**Homo sapiens Cyclin-dependent kinase 11B (CDK11B) (entries 1 to 270 of 541)**

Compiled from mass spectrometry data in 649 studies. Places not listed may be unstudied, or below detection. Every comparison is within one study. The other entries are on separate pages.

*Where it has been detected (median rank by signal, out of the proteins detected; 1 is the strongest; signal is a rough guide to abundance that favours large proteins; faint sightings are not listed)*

- LM2 cells | no. 520 of 7400 (1 study)
- RC-K8 cells | no. 580 of 7800 (1 study)
- embryonic stem cells | no. 640 of 9000 (3 studies, 370 to 3100)
- hESC-derived organoids | no. 600 of 7200 (1 study)
- dermal microvascular endothelial cells | no. 650 of 6700 (2 studies, 240 to 1100)
- D283 Med cells | no. 780 of 9600 (1 study)
- lymphoma cell lines | no. 910 of 9100 (1 study)
- renal proximal tubular epithelial cells (Homo sapiens with BK polyomavirus) | no. 840 of 7500 (1 study)
- N/TERT-1 keratinocytes | no. 820 of 6900 (1 study)
- SUM159PT cells | no. 830 of 6800 (2 studies, 710 to 940)
- renal proximal tubular epithelial cells | no. 900 of 7500 (1 study)
- T-ALL cells | no. 900 of 7500 (1 study)
- embryoid bodies | no. 910 of 7200 (1 study)
- KYSE-270 cells | no. 980 of 8300 (1 study)
- fibroblasts (Homo sapiens with Murine respirovirus) | no. 940 of 7300 (1 study)
- Flp-In T-REx 293 cells | no. 1000 of 8300 (1 study)
- bone marrow plasma cells | no. 860 of 5900 (1 study)
- NALM-6 cells | no. 1000 of 8100 (1 study)
- urothelial cells (Homo sapiens with BK polyomavirus) | no. 990 of 7500 (1 study)
- ovarian clear cell carcinoma cells | no. 900 of 6100 (1 study)
- CHME3 cells | no. 710 of 3800 (1 study)
- urothelial cells | no. 1000 of 7500 (1 study)
- OECM-1 cells | no. 960 of 6700 (1 study)
- MEL202 R625G-DEG cells | no. 1100 of 7900 (1 study)
- Burkitt lymphoma tumor | no. 860 of 4900 (1 study)
- fibroblasts (Homo sapiens with Human betaherpesvirus 5) | no. 1000 of 6900 (1 study)
- BT-549 cells | no. 1000 of 7000 (3 studies, 980 to 1400)
- HMC3 cells | no. 1100 of 8200 (1 study)
- ARPE-19 cells | no. 1100 of 8300 (1 study)
- Ishikawa cells | no. 1100 of 6800 (1 study)
- LP-1 cells | no. 1200 of 8100 (1 study)
- iPSC-derived retinal pigment epithelium | no. 1200 of 7600 (1 study)
- iPSC-derived neurons | no. 1200 of 7500 (2 studies, 1000 to 1300)
- KM12 cells | no. 1000 of 5500 (2 studies, 620 to 1400)
- HPAC cells | no. 1100 of 6100 (1 study)
- stem cell-derived islets | no. 960 of 4700 (1 study)
- NCI-H1568 cells | no. 1200 of 7200 (1 study)
- SH-SY5Y cells | no. 1300 of 8000 (10 studies, middle half 920 to 2000)
- KM12L4a cells | no. 1100 of 5600 (1 study)
- SU.86.86 cells | no. 1300 of 7900 (1 study)
- Mast97 cells | no. 1300 of 8700 (1 study)
- TIG-3 cells | no. 1200 of 6700 (1 study)
- Ramos cells | no. 1200 of 6600 (3 studies, 99 to 1700)
- MAST109 cells | no. 1400 of 8700 (1 study)
- A2780 cells | no. 1300 of 7600 (2 studies, 1100 to 1500)
- BJ-5ta cells | no. 1200 of 6400 (1 study)
- OPM-2 cells | no. 1300 of 8100 (1 study)
- Hs 578T cells | no. 1100 of 5600 (2 studies, 750 to 1400)
- cancer cell lines | no. 1300 of 7300 (1 study)
- colon organoids | no. 1300 of 7500 (1 study)
- naive T cells | no. 1100 of 5400 (1 study)
- iPSC-derived cardiac cells | no. 1300 of 6800 (1 study)
- SK-N-BE(2) cells (Homo sapiens with Human alphaherpesvirus 3) | no. 1100 of 5600 (1 study)
- VCaP cells | no. 1300 of 7100 (1 study)
- A673 cells | no. 1200 of 6300 (1 study)
- WM239A cells | no. 1300 of 7200 (1 study)
- Jurkat cells | no. 1300 of 6500 (13 studies, middle half 1200 to 1900)
- KCNR cells | no. 1500 of 8700 (1 study)
- PEO1 cells | no. 1300 of 6300 (1 study)
- SW1990 cells | no. 1300 of 7000 (1 study)
- astrocytes (Homo sapiens with Human immunodeficiency virus 1 with Severe acute respiratory syndrome coronavirus 2) | no. 1200 of 5600 (1 study)
- Hep3B2.1-7 cells | no. 1300 of 6600 (1 study)
- SW1463 cells | no. 1500 of 8600 (1 study)
- KM12SM cells | no. 1300 of 6700 (1 study)
- MIA PaCa-2 cells | no. 1300 of 6100 (7 studies, 850 to 2000)
- lentoid bodies | no. 1500 of 8700 (1 study)
- K562 cells | no. 1300 of 6200 (19 studies, middle half 980 to 1400)
- JJN-3 cells | no. 1500 of 8400 (1 study)
- fibroblasts (Homo sapiens with human cytomegalovirus) | no. 1300 of 6600 (1 study)
- induced regulatory T cells | no. 990 of 3500 (1 study)
- OVCAR-3 cells | no. 1600 of 8700 (2 studies, 1000 to 2100)
- testis | no. 1300 of 5700 (1 study)
- CD4+ T cells | no. 1500 of 7700 (3 studies, 1200 to 1900)
- iPSC-derived cardioids | no. 1100 of 4600 (1 study)
- KM12C cells | no. 1400 of 6800 (1 study)
- Panc-1 cells | no. 1400 of 6600 (5 studies, 800 to 2100)
- medulloblastoma tumor | no. 1600 of 8300 (1 study)
- acute myeloid leukemia cells | no. 1100 of 4300 (1 study)
- naive pluripotent stem cells | no. 1100 of 4300 (1 study)
- cultured cancer cells | no. 1600 of 8300 (1 study)
- K029A cells | no. 1400 of 6600 (1 study)
- kidney tubular epithelial cells | no. 1700 of 9200 (1 study)
- activated CD4+ T cells | no. 1000 of 3400 (1 study)
- EA.hy926 cells | no. 1600 of 7900 (2 studies, 950 to 2200)
- MOLT-4 cells | no. 1300 of 5600 (2 studies, 1200 to 1400)
- SKOV3-IP1 cells | no. 1400 of 6300 (1 study)
- peripheral blood mononuclear cells | no. 1400 of 5900 (3 studies, 660 to 1600)
- iPSC-derived dopaminergic neurons | no. 1600 of 8800 (1 study)
- memory T cells | no. 1300 of 5500 (1 study)
- T2 cells | no. 1200 of 4700 (1 study)
- iPSC-derived microglia | no. 1400 of 6700 (2 studies, 1200 to 1700)
- AsPC-1 cells | no. 1500 of 6700 (1 study)
- Ewing sarcoma xenograft tumors (Homo sapiens with Mus musculus) | no. 1300 of 5600 (1 study)
- HFFF-TERT fibroblasts (Homo sapiens with human cytomegalovirus) | no. 1400 of 5800 (1 study)
- T cells | no. 1300 of 4800 (4 studies, 400 to 1600)
- LS1034 cells | no. 1600 of 7900 (1 study)
- gastric cancer cell lines | no. 1600 of 7500 (1 study)
- THP-1 cells | no. 1300 of 5100 (9 studies, middle half 1100 to 1800)
- T24 cells | no. 1600 of 7700 (2 studies, 1100 to 2100)
- NCI-H292 cells | no. 1400 of 6000 (1 study)
- medulloblastoma | no. 1600 of 7700 (2 studies, 1500 to 1700)
- HEK293 cells | no. 1600 of 7100 (21 studies, middle half 1200 to 2000)
- 293T cells (Homo sapiens with Severe acute respiratory syndrome coronavirus 2) | no. 1600 of 7600 (1 study)
- induced pluripotent stem cells | no. 1600 of 7500 (14 studies, middle half 1300 to 1900)
- astrocytes (Homo sapiens with Severe acute respiratory syndrome coronavirus 2) | no. 1400 of 5600 (1 study)
- OV81.2 cells | no. 1600 of 7200 (1 study)
- SW480 cells | no. 1600 of 6900 (7 studies, 740 to 2800)
- 293T cells | no. 1700 of 7600 (1 study)
- peripheral blood leukemia cells | no. 1500 of 5600 (3 studies, 1400 to 1500)
- HMy2.C1R cells | no. 1700 of 7700 (1 study)
- CD8+ CAR-T cells | no. 1600 of 6400 (1 study)
- AGS cells | no. 1400 of 5300 (3 studies, 1300 to 1500)
- HAP1 cells | no. 1700 of 7100 (7 studies, 610 to 3600)
- HEK293T cells | no. 1600 of 6400 (24 studies, middle half 1200 to 1900)
- HaCaT cells (Homo sapiens with Human alphaherpesvirus 1) | no. 1500 of 5800 (1 study)
- OV231 cells | no. 1700 of 7200 (1 study)
- MFM223 and MDA-MB-231 cells | no. 1700 of 6900 (1 study)
- LPS141 cells | no. 1600 of 6600 (1 study)
- THP-1 cells (Homo sapiens with Semliki Forest virus) | no. 1400 of 4900 (1 study)
- Ewing sarcoma cells | no. 1700 of 7300 (1 study)
- SK-N-BE(2) cells | no. 1600 of 6600 (2 studies, 1000 to 2200)
- MDA-MB-468 cells | no. 1600 of 6700 (3 studies, 1400 to 6100)
- A375 cells | no. 1600 of 6100 (11 studies, middle half 1400 to 1800)
- CD34+ hematopoietic stem/progenitor cells | no. 1700 of 7000 (1 study)
- fibroblasts | no. 1700 of 6800 (5 studies, 1000 to 3000)
- glioma stem cells | no. 1700 of 7000 (3 studies, 1400 to 3100)
- osteosarcoma cells | no. 1700 of 7100 (1 study)
- peripheral blood AML blasts | no. 1500 of 5500 (1 study)
- pancreatic cancer cells | no. 1600 of 6300 (3 studies, 1200 to 5500)
- mobilized peripheral blood CD34+ cells | no. 1800 of 8300 (1 study)
- PC-3 cells | no. 1500 of 5400 (4 studies, 1200 to 1700)
- H1299 cells | no. 1800 of 7500 (2 studies, 1300 to 2200)
- NCI-H929 cells | no. 1900 of 8500 (1 study)
- iPS cells | no. 1700 of 7100 (2 studies, 1500 to 2000)
- 22Rv1 cells | no. 1600 of 6000 (3 studies)
- MM.1S cells | no. 1700 of 6800 (3 studies, 900 to 2600)
- NCI-H660 cells | no. 2000 of 9500 (1 study)
- Huh7 cells (Homo sapiens with Severe acute respiratory syndrome coronavirus 2) | no. 1800 of 7600 (1 study)
- neuroblastoma cells | no. 1300 of 3800 (1 study)
- Merkel cell carcinoma xenograft tumor (Homo sapiens with Mus musculus) | no. 2200 of 11000 (1 study)
- tumor pericytes | no. 1600 of 5600 (1 study)
- SW620 cells | no. 1700 of 6800 (3 studies, 1700 to 2700)
- MV4-11 cells | no. 1800 of 7400 (3 studies, 1600 to 2300)
- HFFF2 cells (Homo sapiens with Human betaherpesvirus 5) | no. 1800 of 6800 (1 study)
- foreskin fibroblasts | no. 1800 of 7200 (1 study)
- giant cell tumor of bone cells | no. 1800 of 7000 (1 study)
- iPSC-derived neuronal cells | no. 1900 of 7600 (1 study)
- MCF-7 cells | no. 1700 of 6400 (19 studies, middle half 1000 to 2100)
- leukemic stem/progenitor cells | no. 1900 of 7800 (1 study)
- PSN1 cells | no. 2100 of 8900 (1 study)
- synovial membrane | no. 1800 of 7000 (1 study)
- NB1 cells | no. 2000 of 8300 (2 studies, 1600 to 2400)
- transplanted colon organoids | no. 1500 of 4700 (1 study)
- UM-UC-3 cells | no. 1600 of 5200 (1 study)
- T47D cells | no. 1500 of 4800 (3 studies, 1200 to 1900)
- induced neurons | no. 1900 of 7600 (3 studies, 1700 to 2000)
- MDA-MB-231 cells | no. 1700 of 5900 (17 studies, middle half 1200 to 1900)
- HaCaT cells | no. 1700 of 5800 (3 studies, 1500 to 2700)
- SK-MEL-2 cells | no. 1800 of 6600 (1 study)
- SF188 cells | no. 1200 of 2800 (1 study)
- HEL cells | no. 1700 of 5500 (1 study)
- 143B cells | no. 1500 of 4500 (1 study)
- HT-29 cells | no. 2000 of 7500 (5 studies, 1100 to 2400)
- HFFF-TERT fibroblasts (Homo sapiens with Vaccinia virus) | no. 1900 of 6900 (2 studies, 1500 to 2300)
- A549 cells (Homo sapiens with Human adenovirus C serotype 5) | no. 1700 of 5600 (1 study)
- HFFF-TERT fibroblasts | no. 1900 of 6900 (2 studies, 1500 to 2300)
- cortical organoids | no. 1600 of 4900 (3 studies, 1300 to 2300)
- DAOY cells | no. 1800 of 5900 (2 studies, 1600 to 1900)
- bone marrow leukemic blasts | no. 1100 of 2200 (1 study)
- DLD-1 cells | no. 2200 of 8900 (3 studies, 1700 to 5600)
- LM3 cells | no. 1700 of 5300 (1 study)
- LNCaP cells | no. 1800 of 6300 (5 studies, 1700 to 2700)
- lung microvascular endothelial cells | no. 1600 of 4600 (1 study)
- iPSC-derived astrocytes (Homo sapiens with JC polyomavirus) | no. 2000 of 7600 (1 study)
- proximal tubular epithelial cells | no. 1800 of 6400 (1 study)
- Capan-2 cells | no. 1600 of 4900 (1 study)
- colorectal adenoma | no. 1800 of 6300 (2 studies, 1700 to 2000)
- mesangial cells | no. 1900 of 6800 (1 study)
- A375R cells | no. 1800 of 5600 (1 study)
- Panc 10.05 cells | no. 1700 of 5500 (1 study)
- Calu-3 cells (Homo sapiens with Severe acute respiratory syndrome coronavirus 2) | no. 2000 of 7400 (4 studies, 870 to 4400)
- iPSC-derived astrocytes | no. 2000 of 6900 (2 studies, 1500 to 2400)
- HCT116 cells | no. 1900 of 6300 (20 studies, middle half 1400 to 2200)
- COR-L24 cells | no. 2200 of 8500 (1 study)
- OKF6/TERT1 cells | no. 1500 of 4100 (1 study)
- HFFF-TERT fibroblasts (Homo sapiens with Human betaherpesvirus 5) | no. 2000 of 7000 (2 studies, 1300 to 2700)
- SEM cells | no. 2100 of 8100 (1 study)
- HPAF-II cells | no. 1700 of 4900 (1 study)
- colon cancer cells | no. 1900 of 6100 (1 study)
- A549 cells | no. 2000 of 6900 (17 studies, middle half 1700 to 2500)
- U251 cells | no. 2000 of 6600 (2 studies, 1900 to 2000)
- iPSC-derived cardiomyocyte differentiation culture | no. 1600 of 4400 (1 study)
- midbrain organoids | no. 1900 of 6300 (1 study)
- H4 cells | no. 1700 of 5100 (1 study)
- VL-17A cells | no. 1900 of 6100 (1 study)
- iPSC-derived podocytes | no. 1400 of 3400 (1 study)
- BE(2)-C cells | no. 2100 of 7400 (1 study)
- tumor | no. 1900 of 6200 (1 study)
- HD-MB03 cells | no. 1600 of 4300 (2 studies, 1000 to 2200)
- MCF10A cells | no. 2100 of 7300 (4 studies, 1600 to 2600)
- VM-Cub-1 cells | no. 1200 of 2400 (1 study)
- HBLAK cells | no. 1200 of 2400 (1 study)
- KBM-7 cells | no. 2100 of 7500 (1 study)
- CD8+ T cells | no. 1300 of 2800 (2 studies)
- DU145 cells | no. 1900 of 6200 (2 studies, 1500 to 2400)
- TT cells | no. 2200 of 8100 (1 study)
- Caco-2 cells (Homo sapiens with Severe acute respiratory syndrome coronavirus 2) | no. 1800 of 5200 (3 studies, 1200 to 2100)
- HepG2 cells | no. 2000 of 6700 (15 studies, middle half 1800 to 2500)
- prostate cancer cells | no. 2300 of 8400 (2 studies, 2000 to 2500)
- DKFZ-BT40 cells | no. 1900 of 5600 (1 study)
- cerebral organoids | no. 2100 of 6800 (5 studies, 1600 to 3800)
- granulosa cells | no. 1900 of 5700 (1 study)
- HCCLM3 cells | no. 1900 of 5800 (1 study)
- intermediate monocytes | no. 1600 of 4100 (1 study)
- HFF-1 cells (Homo sapiens with Human betaherpesvirus 5) | no. 1800 of 5100 (1 study)
- HT-1080 cells | no. 2300 of 8500 (2 studies, 1300 to 3400)
- bone marrow mesenchymal stem cells | no. 1900 of 5500 (2 studies, 1500 to 2300)
- SCC-25 cells | no. 1400 of 3300 (1 study)
- Caco-2 cells | no. 2000 of 6000 (4 studies, 1400 to 3200)
- SNU-423 cells | no. 2100 of 6600 (1 study)
- HSMM-C3 cells | no. 1600 of 4100 (1 study)
- chronic lymphocytic leukemia cells | no. 1600 of 3600 (2 studies, 1300 to 1800)
- A549-ACE2 cells | no. 1900 of 5700 (3 studies, 1900 to 2300)
- iPSC-derived macrophages | no. 2200 of 7200 (2 studies, 1900 to 2500)
- pancreatic neuroendocrine neoplasm | no. 2200 of 7000 (1 study)
- HCT-15 cells | no. 2000 of 5900 (2 studies, 1700 to 2300)
- RD cells | no. 2300 of 7700 (2 studies, 2200 to 2400)
- Kasumi-1 cells | no. 1800 of 4300 (2 studies, 880 to 2600)
- trophoblast stem cells | no. 1800 of 4400 (1 study)
- glioblastoma stem cells | no. 1600 of 3400 (1 study)
- pancreas | no. 2100 of 6200 (1 study)
- BxPC-3 cells | no. 1600 of 3400 (2 studies)
- tumor interstitial fluid | no. 1300 of 2200 (1 study)
- iPSC-derived neural cells | no. 2400 of 8300 (1 study)
- urothelial tumor cells | no. 1600 of 3700 (1 study)
- U2OS cells | no. 2200 of 6700 (12 studies, middle half 1700 to 2600)
- HSC-6 cells | no. 1500 of 3200 (1 study)
- GSC456 glioblastoma stem cells | no. 2300 of 7000 (1 study)
- colon goblet cells | no. 2200 of 6800 (1 study)
- SQ20B cells | no. 1500 of 3200 (1 study)
- A549 cells (Homo sapiens with Influenza A virus) | no. 2300 of 7100 (4 studies, 1300 to 2600)
- OVCAR-8 cells | no. 2100 of 6000 (1 study)
- AC16 cells | no. 2200 of 6500 (2 studies, 2100 to 2300)
- RH36 cells | no. 1800 of 4300 (1 study)
- SCC61 cells | no. 1600 of 3300 (1 study)
- THP-1 macrophages (Homo sapiens with Vaccinia virus) | no. 2300 of 7200 (1 study)
- EGI-1 cells | no. 2100 of 5800 (1 study)
- BT-474 cells | no. 2100 of 6100 (3 studies, 1500 to 2200)
- astrocytes | no. 1900 of 4800 (2 studies, 1600 to 2200)
- RKO cells | no. 2100 of 5900 (5 studies, 1500 to 2600)
- A549-ACE2 cells (Homo sapiens with Severe acute respiratory syndrome coronavirus 2) | no. 2100 of 5700 (3 studies, 1900 to 2500)
- THP-1 macrophages | no. 2000 of 5200 (6 studies, 1500 to 2500)
- H441 cells | no. 2000 of 5500 (2 studies, 990 to 3100)
- Huh1 cells | no. 2100 of 5900 (2 studies, 1600 to 2700)
- SNU-387 cells | no. 2200 of 6300 (2 studies, 1900 to 2500)
- placenta barrier model | no. 2300 of 7000 (1 study)
- HPNE cells | no. 1900 of 4900 (1 study)
- urothelial tumoroids | no. 1700 of 3800 (1 study)
- HEK293 Flp-In cells | no. 2600 of 8400 (1 study)
- brain organoids (Homo sapiens with Oropouche virus) | no. 2000 of 5200 (1 study)
- LUHMES cells | no. 1900 of 4700 (2 studies, 1700 to 2100)
- A431 cells | no. 2500 of 8000 (2 studies, 2100 to 2900)
- Flp-In 293 cells | no. 2400 of 7700 (1 study)
- Huh7 cells | no. 2400 of 7300 (8 studies, middle half 1800 to 3800)
- HUVEC | no. 2500 of 7700 (2 studies, 2400 to 2500)
- HFF-1 cells | no. 2400 of 7200 (2 studies, 1900 to 2800)
- pancreatic stellate cells | no. 1800 of 4200 (1 study)
- BT-20 cells | no. 2200 of 6000 (2 studies, 2000 to 2400)
- SK-N-SH cells (Homo sapiens with West Nile virus) | no. 1600 of 3200 (1 study)
- induced hepatocytes | no. 2200 of 5900 (1 study)